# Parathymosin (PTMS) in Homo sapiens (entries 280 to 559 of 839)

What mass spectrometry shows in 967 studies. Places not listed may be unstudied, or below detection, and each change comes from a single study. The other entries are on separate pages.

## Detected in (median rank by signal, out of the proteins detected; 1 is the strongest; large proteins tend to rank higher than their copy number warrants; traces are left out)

* astrocytes (Homo sapiens with Severe acute respiratory syndrome coronavirus 2) | #1200 of 5600 (1 study)
* ascending colon | #780 of 2300 (1 study)
* oral squamous cell carcinoma | #1100 of 4600 (1 study)
* frontal cortex | #1100 of 4200 (2 studies, 900 to 1200)
* honeycomb cyst airway | #980 of 3500 (1 study)
* WaGa cells (Homo sapiens with Merkel cell polyomavirus) | #1100 of 4200 (1 study)
* RPTEC/TERT1 cells | #1100 of 4000 (1 study)
* Ewing sarcoma xenograft tumors (Homo sapiens with Mus musculus) | #1300 of 5600 (1 study)
* colorectal tumor | #1200 of 5100 (4 studies, 340 to 1700)
* hippocampus | #1100 of 4100 (3 studies, 1100 to 1900)
* WM-266-4 cells | #840 of 2500 (1 study)
* colon organoids | #1500 of 7500 (1 study)
* 293T cells (Homo sapiens with Severe acute respiratory syndrome coronavirus 2) | #1500 of 7600 (1 study)
* A549 cells (Homo sapiens with Severe acute respiratory syndrome coronavirus 2) | #1300 of 6000 (2 studies, 870 to 1800)
* RD cells | #1500 of 7700 (2 studies, 980 to 2100)
* A549-ACE2 cells (Homo sapiens with Severe acute respiratory syndrome coronavirus 2) | #1300 of 5400 (2 studies, 580 to 2000)
* HFFF-TERT fibroblasts (Homo sapiens with Vaccinia virus) | #1400 of 6900 (2 studies, 870 to 2000)
* cerebellar cortex | #490 of 790 (1 study)
* sonicate fluid | #750 of 1900 (2 studies, 340 to 1200)
* iPSC-derived myoblasts | #1300 of 5700 (1 study)
* small airway | #900 of 2600 (1 study)
* 1321N1 cells | #1800 of 11000 (1 study)
* NCI-H292 cells | #1400 of 6000 (1 study)
* leukemic stem/progenitor cells | #1600 of 7800 (1 study)
* HFFF-TERT fibroblasts | #1500 of 6900 (2 studies, 960 to 2000)
* colorectal cancer organoids | #1400 of 6200 (3 studies, 870 to 1800)
* HPAF-II cells | #1200 of 4900 (1 study)
* Ewing sarcoma cells | #1500 of 7300 (1 study)
* nasal secretions | #660 of 1400 (1 study)
* thoracic aorta | #1500 of 6800 (1 study)
* Huh7 cells (Homo sapiens with Dengue virus) | #760 of 1800 (1 study)
* prefrontal cortex | #1300 of 5100 (2 studies, 520 to 2000)
* bronchial epithelial cells (Homo sapiens with Severe acute respiratory syndrome-related coronavirus) | #1300 of 5400 (1 study)
* A549-ACE2 cells | #1300 of 5400 (2 studies, 580 to 2100)
* bone marrow mesenchymal stromal cells | #1300 of 4800 (2 studies, 840 to 1700)
* jejunal enterocytes | #1400 of 6200 (1 study)
* metastatic tumor | #840 of 2100 (1 study)
* glioma stem cells | #1500 of 7000 (3 studies, 56 to 4900)
* KCNR cells | #1700 of 8700 (1 study)
* THP-1 macrophages | #1200 of 4400 (4 studies, 230 to 1600)
* glioblastoma primary cells | #1000 of 3200 (1 study)
* bone marrow mesenchymal stem cells | #1200 of 4000 (1 study)
* BT-474 cells | #1700 of 8000 (2 studies, 1100 to 2200)
* HEK293T cells | #1400 of 5800 (28 studies, middle half 990 to 2300)
* HPAC cells | #1200 of 4100 (2 studies, 1100 to 1300)
* 3D intestinal model | #620 of 1100 (1 study)
* BJ-5ta cells | #1500 of 6400 (1 study)
* neuroblastoma cells | #1200 of 3800 (1 study)
* glioblastoma stem cells | #1100 of 3400 (1 study)
* adrenal gland | #1400 of 5600 (2 studies, 1300 to 1600)
* Hs 578T cells | #1500 of 5800 (1 study)
* HaCaT cells (Homo sapiens with Human alphaherpesvirus 1) | #1500 of 5800 (1 study)
* HEK293 Flp-In cells | #1800 of 8400 (1 study)
* OKF6/TERT1 cells | #1300 of 4100 (1 study)
* glioblastoma cells | #1600 of 6800 (4 studies, 750 to 2800)
* CD34+ hematopoietic stem/progenitor cells | #1600 of 7000 (1 study)
* Huh7 cells (Homo sapiens with Severe acute respiratory syndrome coronavirus 2) | #1500 of 5900 (2 studies, 1400 to 1600)
* muscle-tendon tissue | #1100 of 3000 (1 study)
* Caco-2 cells (Homo sapiens with Severe acute respiratory syndrome coronavirus 2) | #1600 of 6100 (2 studies, 1200 to 2000)
* intestine | #970 of 2400 (2 studies, 360 to 1600)
* placenta | #800 of 1600 (3 studies, 440 to 840)
* cholangiocytes | #1700 of 7500 (1 study)
* reticulocytes | #690 of 1200 (1 study)
* HK-2 cells (Homo sapiens with Severe acute respiratory syndrome coronavirus 2) | #1300 of 4300 (1 study)
* HFFF2 cells (Homo sapiens with Human betaherpesvirus 5) | #1700 of 6800 (1 study)
* MDA-MB-436 cells | #830 of 1600 (1 study)
* MRC-5 cells | #1200 of 3500 (1 study)
* urothelial cells | #1800 of 7500 (1 study)
* Caco-2 cells | #1500 of 5500 (4 studies, 1000 to 2900)
* A673 cells | #1600 of 5900 (2 studies, 1000 to 2200)
* SK-N-SH cells (Homo sapiens with Severe acute respiratory syndrome coronavirus 2) | #1400 of 4600 (1 study)
* astrocytes (Homo sapiens with Human immunodeficiency virus 1 with Severe acute respiratory syndrome coronavirus 2) | #1600 of 5600 (1 study)
* SNU-475 cells | #670 of 1000 (1 study)
* iPSC-derived neural stem cells (Homo sapiens with Zika virus) | #810 of 1500 (1 study)
* H1792 cells | #1100 of 2900 (1 study)
* Capan-2 cells | #1300 of 3600 (2 studies, 950 to 1600)
* urothelial cells (Homo sapiens with BK polyomavirus) | #1800 of 7500 (1 study)
* exocrine pancreas parenchyma | #1100 of 2500 (1 study)
* GAMG cells | #1800 of 7000 (2 studies, 1400 to 2200)
* HaCaT cells | #2000 of 8400 (3 studies, 1400 to 2400)
* PNT1A cells | #1600 of 5300 (1 study)
* embryoid bodies | #1900 of 7200 (1 study)
* LS180 cells | #2300 of 11000 (1 study)
* SUIT-2 cells | #1000 of 2100 (1 study)
* kidney | #1200 of 2800 (6 studies, 150 to 3300)
* cancer cell lines | #1800 of 6900 (2 studies, 1100 to 2500)
* lymph node perfusate | #850 of 1500 (1 study)
* SK-MEL-239 cells | #1500 of 4700 (1 study)
* endometrial stromal cells | #790 of 1300 (1 study)
* bronchial epithelial cells (Homo sapiens with Severe acute respiratory syndrome coronavirus 2) | #1600 of 5400 (1 study)
* pericytes (Homo sapiens with Human immunodeficiency virus 1 with Severe acute respiratory syndrome coronavirus 2) | #1800 of 6500 (1 study)
* iPSC-derived neural stem cells (Homo sapiens with Dengue virus) | #860 of 1500 (1 study)
* iPSC-derived microglia | #1500 of 4800 (4 studies, 1100 to 4300)
* T cells | #1400 of 3900 (2 studies, 800 to 2000)
* hippocampal graft (Homo sapiens with Mus musculus) | #2000 of 7600 (1 study)
* meibomian gland carcinoma cells | #1400 of 3800 (1 study)
* U251 cells | #1600 of 5200 (3 studies, 200 to 3100)
* exocrine pancreas | #1700 of 5800 (2 studies, 1100 to 2300)
* RPE1 cells | #1400 of 3800 (4 studies, 990 to 1800)
* SK-N-BE(2) cells (Homo sapiens with Human alphaherpesvirus 3) | #1700 of 5600 (1 study)
* thyroid | #1000 of 2100 (2 studies, 780 to 1300)
* Jurkat cells | #1900 of 6700 (8 studies, middle half 980 to 2700)
* pericytes | #1900 of 6500 (1 study)
* MDA-MB-435 cells | #1000 of 2000 (1 study)
* KGN cells | #1500 of 4100 (3 studies, 390 to 1500)
* SiHa cells (Homo sapiens with Human papillomavirus type 16) | #1500 of 3900 (1 study)
* transplanted colon organoids | #1600 of 4700 (1 study)
* chorionic villi | #900 of 1500 (1 study)
* olfactory bulb | #1400 of 3300 (1 study)
* valve interstitial cells | #2000 of 7600 (1 study)
* AsPC-1 cells | #1900 of 6700 (1 study)
* EBC-1 cells | #1700 of 5000 (2 studies, 1100 to 2200)
* brain | #1800 of 5700 (2 studies, 1300 to 2300)
* PC-3 cells | #1900 of 6600 (6 studies, 990 to 3900)
* JeKo-1 cells | #1800 of 5500 (1 study)
* fibroblasts (Homo sapiens with human cytomegalovirus) | #1900 of 6600 (1 study)
* HFFF-TERT fibroblasts (Homo sapiens with Human betaherpesvirus 5) | #2000 of 7000 (2 studies, 1900 to 2100)
* neutrophils | #1500 of 3800 (2 studies, 1300 to 1600)
* A-498 cells | #2100 of 7400 (1 study)
* tear fluid | #1300 of 3100 (2 studies, 1300 to 1400)
* prostate tumor xenograft | #940 of 1500 (1 study)
* skin-derived mast cells | #1500 of 4100 (1 study)
* gastric cancer cell lines | #2100 of 7500 (1 study)
* skeletal muscle | #1300 of 2700 (5 studies, 920 to 1700)
* CD8+ T cells | #1300 of 2900 (1 study)
* NCI-H838 cells | #1400 of 3100 (1 study)
* glomerulus | #1100 of 1900 (3 studies, 260 to 1200)
* appendix | #1100 of 2000 (1 study)
* pericytes (Homo sapiens with Severe acute respiratory syndrome coronavirus 2) | #2000 of 6500 (1 study)
* pancreatic tumor | #2300 of 8200 (2 studies, 340 to 4200)
* iPSC-derived astrocytes | #2100 of 6900 (3 studies, 670 to 2700)
* kidney cortex | #1700 of 4600 (2 studies, 1300 to 2100)
* ABC-1 cells | #1500 of 3300 (1 study)
* dermal microvascular endothelial cells | #2100 of 6700 (2 studies, 1100 to 3000)
* monocyte-derived macrophages | #1900 of 5700 (6 studies, 790 to 3300)
* bone marrow reticulocytes | #1100 of 1700 (1 study)
* KYSE-270 cells | #2300 of 8300 (1 study)
* colon goblet cells | #2100 of 6800 (1 study)
* Hs 766T cells | #1200 of 2100 (1 study)
* MO3.13 cells | #1100 of 2000 (1 study)
* HepG2 cells | #2100 of 7000 (16 studies, middle half 1500 to 3500)
* HFFF-TERT fibroblasts (Homo sapiens with human cytomegalovirus) | #2000 of 5800 (1 study)
* peripheral blood mononuclear cells | #2100 of 6300 (2 studies, 950 to 3200)
* alveoli | #970 of 1400 (1 study)
* amygdala | #1100 of 1700 (1 study)
* MCF7 and T47D cells | #2200 of 7400 (1 study)
* substantia nigra | #1900 of 5000 (2 studies, 1200 to 2500)
* cortical organoids | #1800 of 4900 (4 studies, 180 to 2300)
* ES-2 cells | #1800 of 4800 (1 study)
* 1BR3-hTERT cells | #2300 of 7400 (1 study)
* right atrium | #1900 of 5200 (2 studies, 1800 to 2000)
* middle temporal gyrus | #1500 of 3200 (1 study)
* AC16 cells (Homo sapiens with Severe acute respiratory syndrome coronavirus 2) | #1800 of 4400 (1 study)
* uterine fluid | #1300 of 2400 (1 study)
* UMRC-2 cells | #1300 of 2400 (1 study)
* glomeruli | #1100 of 1600 (3 studies, 390 to 1400)
* A549-hACE2 cells | #2300 of 6700 (1 study)
* nasal mucosa | #1400 of 2400 (2 studies, 500 to 2200)
* A549-hACE2 cells (Homo sapiens with Severe acute respiratory syndrome coronavirus 2) | #2300 of 6700 (1 study)
* BT-20 cells | #2500 of 8100 (1 study)
* gingival fibroblasts (Homo sapiens with Human alphaherpesvirus 1) | #2000 of 5200 (1 study)
* DU145 cells | #2200 of 6200 (2 studies, 690 to 3700)
* air-liquid interface bronchial epithelial cultures (Homo sapiens with Rhinovirus C) | #1200 of 1900 (1 study)
* breast cell lines | #1400 of 2300 (1 study)
* hepatic progenitor cells | #1600 of 3400 (1 study)
* Tig120 fibroblasts | #1700 of 3500 (1 study)
* OV231 cells | #2400 of 7200 (1 study)
* SUM159PT cells | #2200 of 6000 (4 studies, 990 to 3900)
* JSQ-3 cells | #1600 of 3300 (1 study)
* pancreas | #2300 of 6200 (3 studies, 1400 to 3300)
* sensorimotor cortex | #1600 of 3200 (1 study)
* esophagus | #2200 of 5800 (3 studies, 700 to 2200)
* low-grade serous ovarian carcinoma cell lines | #2100 of 5500 (1 study)
* iPSC-derived retinal pigment epithelium | #2500 of 7600 (1 study)
* ovarian clear cell carcinoma cells | #2300 of 6100 (1 study)
* SU.86.86 cells | #2600 of 7900 (1 study)
* HSMM-C3 cells | #1900 of 4100 (1 study)
* cultured cancer cells | #2700 of 8300 (1 study)
* mesenchymal stem cells | #2500 of 6900 (2 studies, 1800 to 3200)
* cerebral cortex | #2200 of 5500 (5 studies, 150 to 4500)
* parietal cortex | #1800 of 3700 (1 study)
* H226 cells | #1700 of 3100 (1 study)
* A549 cells (Homo sapiens with Human adenovirus C serotype 5) | #2300 of 5600 (1 study)
* MEG-01 cells | #2600 of 7300 (2 studies, 2000 to 3100)
* dermal lymphatic endothelial cells | #2100 of 4600 (1 study)
* occipital cortex | #1900 of 3800 (1 study)
* HEL92.1.7 cells | #2300 of 5800 (1 study)
* U1 cells (Homo sapiens with Human immunodeficiency virus 1) | #2500 of 6400 (1 study)
* THP-1 cells | #2400 of 6200 (6 studies, 1900 to 4200)
* soleus muscle | #2100 of 4700 (2 studies, 1800 to 2500)
* SET-2 cells | #2400 of 5900 (1 study)
* Flp-In 293 cells | #2700 of 7700 (1 study)
* mitral valve | #1700 of 3000 (1 study)
* HFF-1 cells (Homo sapiens with Human betaherpesvirus 5) | #2200 of 5100 (1 study)
* C-28/I2 cells | #1900 of 3800 (1 study)
* UPMD2 cells | #1800 of 3200 (1 study)
* CFPAC-1 cells | #1400 of 2100 (1 study)
* left atrium | #2300 of 5300 (1 study)
* ovarian carcinoma | #2100 of 4400 (1 study)
* T47D cells | #2300 of 5300 (4 studies, 590 to 2800)
* Calu-3 cells (Homo sapiens with Severe acute respiratory syndrome coronavirus 2) | #2700 of 7400 (3 studies, 2700 to 4400)
* heart | #1700 of 2800 (3 studies, 220 to 1800)
* Kasumi-1 cells | #2100 of 4500 (3 studies, 980 to 3000)
* HLE-B3 cells | #2200 of 4600 (1 study)
* left ventricle | #2300 of 5000 (5 studies, 1500 to 4000)
* bone marrow plasma cells | #2100 of 3900 (1 study)
* CHME3 cells | #2000 of 3800 (1 study)
* interventricular septum | #2400 of 5400 (1 study)
* kidney tubulointerstitium | #2700 of 6800 (1 study)
* monocytes | #1900 of 3400 (2 studies, 1500 to 2300)
* MOLT-4 cells | #2600 of 6100 (1 study)
* cultured breast cell line | #2800 of 6900 (1 study)
* HEL cells | #2500 of 5500 (1 study)
* SCC61 cells | #2000 of 3300 (1 study)
* A431 cells | #3100 of 8000 (2 studies, 660 to 5500)
* MM.1S cells | #2800 of 6400 (4 studies, 2200 to 5200)
* CD34+ bone marrow cells | #2300 of 4100 (1 study)
* LM2 cells | #3000 of 7400 (1 study)
* DLD-1 cells | #2400 of 4600 (5 studies, 1600 to 3100)
* induced regulatory T cells | #2100 of 3500 (1 study)
* UT-7 cells | #2700 of 5900 (1 study)
* LNCaP cells | #2900 of 6400 (4 studies, 370 to 4000)
* HMC3 cells | #3300 of 8100 (2 studies, 2300 to 4200)
* SW1990 cells | #3000 of 7000 (1 study)
* KM12SM cells | #3000 of 6700 (1 study)
* MV4-11 cells | #3100 of 7400 (1 study)
* brainstem | #2300 of 4000 (1 study)
* SCC-25 cells | #2100 of 3300 (1 study)
* midbrain organoids | #2900 of 6300 (1 study)
* RPMI-8226 cells | #2900 of 6200 (2 studies, 2500 to 3400)
* 92-1 cells | #2000 of 2900 (1 study)
* stratum corneum | #2200 of 3500 (1 study)
* testis | #2800 of 5700 (1 study)
* mammary epithelial and breast cancer cell lines | #2500 of 4300 (1 study)
* SaOS-2 cells | #3200 of 7000 (1 study)
* Ramos cells | #3100 of 6700 (2 studies, 1700 to 4600)
* luminal progenitor cells | #2900 of 5800 (1 study)
* MEL202 R625G-DEG cells | #3400 of 7900 (1 study)
* premotor cortex | #2300 of 3700 (1 study)
* K029A cells | #3100 of 6300 (1 study)
* 2102Ep cells | #2200 of 3200 (1 study)
* Ishikawa cells | #3200 of 6800 (1 study)
* SD-1 cells | #2900 of 5700 (1 study)
* craniopharyngioma | #2800 of 5300 (1 study)
* trophectoderm-like cells | #3700 of 8600 (1 study)
* HUVEC-CS cells | #3100 of 5900 (1 study)
* MDA-MB-468 cells | #3700 of 8800 (2 studies, 3400 to 4100)
* ML-2 cells | #3100 of 5800 (1 study)
* CD8+ CAR-T cells | #3200 of 6400 (1 study)
* GP2d cells | #3200 of 6200 (1 study)
* SK-MEL-28 cells | #4200 of 11000 (1 study)
* peripheral blood leukemia cells | #3100 of 5600 (3 studies, 2600 to 3500)
* proximal tubular epithelial cells | #3300 of 6400 (1 study)
* placenta barrier model | #3500 of 7000 (1 study)
* U937 cells | #3100 of 5400 (6 studies, 1800 to 3900)
* KM12C cells | #3500 of 6800 (1 study)
* head and neck squamous cell carcinoma tumor | #4100 of 9200 (1 study)
* heart left ventricle | #3200 of 5500 (3 studies, 1400 to 3200)
* OCI-AML3 cells | #3400 of 6000 (1 study)
* RKO cells | #3700 of 7100 (4 studies, 2700 to 4000)
* OPM-2 cells | #4000 of 8100 (1 study)
* SKM-1 cells | #3500 of 6000 (1 study)
* AML blasts | #3200 of 5000 (1 study)
* KBM-7 cells | #3900 of 7500 (1 study)
* PL-21 cells | #3400 of 5700 (1 study)
* skull | #3200 of 5100 (1 study)
* naive pluripotent stem cells | #3000 of 4300 (1 study)
* AML cells | #3500 of 6000 (1 study)
* TIG-3 cells | #3800 of 6700 (1 study)
* SIG-M5 cells | #3500 of 5800 (1 study)
* T-ALL cells | #4000 of 7500 (1 study)
* peripheral blood AML blasts | #3500 of 5500 (1 study)
* memory T cells | #3500 of 5500 (1 study)
* retinal pigment epithelium | #4000 of 7100 (1 study)
* stem cell-derived cerebral organoids | #3600 of 5600 (1 study)
* bladder cancer cell lines | #3300 of 4900 (1 study)
* TEX cells | #4000 of 6800 (1 study)
* HMy2.C1R cells | #4300 of 7700 (1 study)
* vertebra | #3800 of 5700 (1 study)
* ME-1 cells | #3900 of 5800 (1 study)